**CUX1, Homeobox protein cut-like in Sus scrofa**

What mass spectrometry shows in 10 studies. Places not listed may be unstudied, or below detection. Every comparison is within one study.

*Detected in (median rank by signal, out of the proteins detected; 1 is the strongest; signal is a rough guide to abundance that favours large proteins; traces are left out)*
- granulosa cells  #1300 of 3700 (2 studies, 550 to 2100)
- anterior pituitary cells  #2100 of 6400 (1 study)
- endometrium  #2100 of 5100 (1 study)
- cecum  #2000 of 3500 (1 study)
- right ventricle  #2400 of 5000 (1 study)
- left atrium  #2500 of 5200 (1 study)
- right atrium  #2500 of 5200 (1 study)
- left ventricle  #2600 of 5000 (1 study)
- pancreatic ductal organoids  #3700 of 8300 (1 study)
- pancreas  #3300 of 6500 (2 studies)

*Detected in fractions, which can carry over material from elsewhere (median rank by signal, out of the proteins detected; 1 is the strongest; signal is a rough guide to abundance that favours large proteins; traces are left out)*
- gastric parietal cells, stimulation-associated vesicles  #540 of 2400 (1 study)

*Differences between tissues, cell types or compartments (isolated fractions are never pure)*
- gastrointestinal mucus of adult pig; jejunum vs proximal colon: 1.5× lower (n=3)